Poldip2 (Polymerase delta-interacting protein 2), Mesocricetus auratus

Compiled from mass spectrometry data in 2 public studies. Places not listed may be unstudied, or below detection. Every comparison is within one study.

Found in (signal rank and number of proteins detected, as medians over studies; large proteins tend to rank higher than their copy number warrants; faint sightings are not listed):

BHK-21 cells; no. 1200 of 7000 (1 study)
inferior colliculus; no. 3100 of 5000 (1 study)

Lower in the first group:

hamster BHK-21 fibroblast cells; 4 °C cold exposure vs 37 °C: 1.3x (n=4)